== PI 18:1_18:2 ==

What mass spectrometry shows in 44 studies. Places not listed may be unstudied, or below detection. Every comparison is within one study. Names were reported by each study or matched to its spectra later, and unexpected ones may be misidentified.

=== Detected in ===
- liver (Mus musculus) [7 studies]
- blood plasma (Homo sapiens) [6 studies]
- blood plasma (Mus musculus) [3 studies]
- left ventricle (Homo sapiens) [2 studies]
- heart (Mus musculus) [2 studies]
- ear skin (Mus musculus) [2 studies]
- skeletal muscle (Mus musculus) [2 studies]
- white adipose tissue (Mus musculus) [2 studies]
- blood serum (Mus musculus) [2 studies]
- skeletal muscle (Danio rerio) [1 study]
- HEK293 cells (Homo sapiens) [1 study]
- dried blood spots (Homo sapiens) [1 study]
- blood serum (Homo sapiens) [1 study]
- K562 cells (Homo sapiens) [1 study]
- tongue (Homo sapiens) [1 study]
- subcutaneous adipose tissue (Homo sapiens) [1 study]
- visceral adipose tissue (Homo sapiens) [1 study]
- MDA-MB-231 cells (Homo sapiens) [1 study]
- U2OS cells (Homo sapiens) [1 study]
- MIA PaCa-2 cells (Homo sapiens) [1 study]
- Hep3B cells (Homo sapiens) [1 study]
- dorsolateral prefrontal cortex (Homo sapiens) [1 study]
- HT-1080 cells (Homo sapiens) [1 study]
- glioblastoma stem cells (Homo sapiens) [1 study]
- C2C12 cells (Mus musculus) [1 study]
- adrenal gland (Mus musculus) [1 study]
- brown adipose tissue (Mus musculus) [1 study]
- eye (Mus musculus) [1 study]
- kidney (Mus musculus) [1 study]
- small intestine (Mus musculus) [1 study]
- lung (Mus musculus) [1 study]
- skin (Mus musculus) [1 study]
- lung airways (Mus musculus) [1 study]
- KPC cells (Mus musculus) [1 study]
- heart ventricle (Mus musculus) [1 study]
- liver tumor (Mus musculus) [1 study]
- CD8+ T cells (Mus musculus) [1 study]
- bone marrow-derived macrophages (Mus musculus) [1 study]
- spleen (Myotis lucifugus) [1 study]
- spleen (Myotis lucifugus with Pseudogymnoascus destructans) [1 study]
- blood serum (Rattus norvegicus) [1 study]
- blood plasma (Rattus norvegicus) [1 study]
- heart (Rattus norvegicus) [1 study]
- lung (Rattus norvegicus) [1 study]

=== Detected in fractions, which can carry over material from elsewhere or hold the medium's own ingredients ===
- heart, mitochondria (Mus musculus) [1 study]
- kidney cortex, mitochondria (Rattus norvegicus) [1 study]

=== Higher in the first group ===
- bone marrow-derived macrophages from mice | LPS plus IFNγ vs untreated | 4.9x (n=4)
- brown adipose tissue of 8-10 week old male C57BL/6J mice | Fads2 knockout vs wild type | 3.2x (n=3)
- ear skin of 8-10 week old male C57BL/6J mice | Fads2 knockout vs wild type | 1.7x (n=3)
- human RKI1 patient-derived glioblastoma stem cells | CMPD1 (25 µM, 14 days) persister cells vs untreated parent cells | 5.4x (n=3)
- human HCT 116 colon carcinoma cells | outer layer of 3D spheroid vs 2D monolayer | 1.6x (n=4)
- liver of female fat-1 transgenic mice fed a high-fat diet | ethanol binge (5 g/kg, 9 h) vs saline, fat-1 mice on a high-fat diet | 2.2x (n=7)
- skeletal muscle of 8-10 week old male C57BL/6J mice | Fads2 knockout vs wild type | 2.2x (n=3)
- ventricles of approximately 20-week-old female FVB/N mice | caPI3K transgene (homozygous) vs non-transgenic, females | 1.6x (n=12)
- white adipose tissue of 8-10 week old male C57BL/6J mice | Fads2 knockout vs wild type | 2.9x (n=3)

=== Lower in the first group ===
- plasma of female mice with experimental autoimmune encephalomyelitis | lauric acid-rich diet vs normal chow, both with vehicle | 3.8x (n=9)
- blood plasma of 26-week-old female mice | alkylglycerol diet vs standard chow, in dilated cardiomyopathy | 2.2x (n=7)
- blood plasma of 26-week-old female mice | alkylglycerol diet vs standard chow, in non-transgenic mice | 2.3x (n=11)
- blood plasma of 26-week-old male mice | alkylglycerol diet vs standard chow, in dilated cardiomyopathy | 2.7x (n=8)
- serum from older men | diabetes vs non-diabetic controls | 2x (n=5)
- ventricles of 26-week-old female mice | dilated cardiomyopathy vs non-transgenic, both on standard chow | 1.9x (n=8)
- ventricles of 26-week-old male mice | dilated cardiomyopathy vs non-transgenic, both on standard chow | 2x (n=7)
- ventricles of 26-week-old male mice | alkylglycerol diet vs standard chow, in non-transgenic mice | 1.6x (n=7)
- liver of 6-week-old male C57BL/6J mice | Scd1-defective (Scd1 ab-2J) vs wild type | 4.3x (n=5)
- liver of adult male mice | chronic 10% CCl4 vs olive oil control | 1.5x (n=6)
- white abdominal fat of 6-week-old male C57BL/6J mice | Scd1-defective (Scd1 ab-2J) vs wild type | 4.4x (n=5)